**OLR1 (Oxidized low-density lipoprotein receptor 1) in Homo sapiens**

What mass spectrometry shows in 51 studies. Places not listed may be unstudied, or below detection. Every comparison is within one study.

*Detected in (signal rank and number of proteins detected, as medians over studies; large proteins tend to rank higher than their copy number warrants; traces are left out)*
blood neutrophils: #540 of 3500 (10 studies, middle half 360 to 610)
neutrophils: #580 of 2900 (5 studies, 380 to 800)
urine: #390 of 1300 (10 studies, middle half 380 to 690)
pelvis: #1200 of 5400 (1 study)
HSC-6 cells: #940 of 3200 (1 study)
vertebra: #1300 of 5700 (1 study)
low-density neutrophils: #1000 of 3100 (1 study)
pelvis bone marrow: #1600 of 5500 (1 study)
bronchoalveolar lavage fluid: #950 of 2000 (1 study)
surgical drain fluid: #910 of 1700 (1 study)
skull: #1600 of 5100 (1 study)
vertebra bone marrow: #2100 of 5400 (1 study)
uterine fluid: #1500 of 2400 (1 study)
sputum: #1600 of 2600 (1 study)
SCC-25 cells: #1800 of 3300 (1 study)
H4 neuroglioma cells: #2000 of 3500 (1 study)
peripheral blood AML blasts: #3000 of 5500 (1 study)
DLD-1 cells: #4100 of 8900 (3 studies, 2700 to 5500)
microglia: #3800 of 7200 (1 study)
HCT-15 cells: #3300 of 5400 (1 study)
AGS cells: #3600 of 6400 (2 studies, 3000 to 4200)
NCI-H292 cells: #3700 of 6000 (1 study)
peripheral blood leukemia cells: #3800 of 5500 (1 study)

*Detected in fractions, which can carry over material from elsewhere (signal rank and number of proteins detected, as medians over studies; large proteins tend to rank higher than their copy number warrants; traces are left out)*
PANC-1 cells, cell surface: #170 of 1400 (1 study)
neutrophils, neutrophil extracellular traps: #130 of 640 (1 study)
monocytes, cell surface: #150 of 500 (1 study)
urine, extracellular vesicles: #480 of 2800 (2 studies, 440 to 530)
pancreatic stellate cells, cell surface: #490 of 1800 (1 study)

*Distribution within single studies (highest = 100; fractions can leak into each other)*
HCC1937 cells 100, HCC1187 cells 9, SK-BR-3 cells 9, HCC1569 cells 9, down to LCC2 cells 5
SUM149PT cells 100, T47D cells 33, BT-20 cells 21, CAL-51 cells 14, down to MCF7 cells 10

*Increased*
passage 0 vs day 17 of differentiation — human induced pluripotent stem cells differentiated into keratinocytes in culture — 3.2x (n=5)
BAP1 overexpression vs control — trophoblast organoids derived from human trophoblast stem cells — 1.5x (n=3)

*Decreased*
large cell neuroendocrine carcinoma vs adenocarcinoma — early-stage non-small cell lung cancer tumours — 1.7x (n=10)
CKD stage 5 vs healthy controls — urine of adult people — 11x (n=6)
CKD stage 5 vs CKD stage 1 — urine of adult people — 6.5x (n=9)

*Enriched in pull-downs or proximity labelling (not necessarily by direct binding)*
biotin vs no biotin in MyrPalm-BirA* cells — streptavidin pull-downs from human cells expressing MyrPalm-BirA* — quantified only in MyrPalm plus biotin (n=4)
MyrPalm-BirA* with biotin vs non-targeted BirA* — streptavidin pull-downs from human cells expressing MyrPalm-BirA* vs streptavidin pull-downs from human cells expressing BirA* — quantified only in MyrPalm plus biotin (n=3)
biotin vs no biotin in MyrPalm-BirA* cells — streptavidin pull-downs from sucrose-gradient fractions of human cells expressing MyrPalm-BirA* — quantified only in MyrPalm plus biotin (n=3)
MyrPalm-BirA* with biotin vs non-targeted BirA* — streptavidin pull-downs from sucrose-gradient fractions of human cells expressing MyrPalm-BirA* vs streptavidin pull-downs from sucrose-gradient fractions of human cells expressing BirA* — quantified only in MyrPalm plus biotin (n=2)

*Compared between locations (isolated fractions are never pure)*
low-density vs normal-density neutrophils, both from G-CSF-treated donors — Homo sapiens — 8.9x lower (n=6)
SCC-25 cells vs HSC-6 cells — Homo sapiens — 2.9x lower (n=3)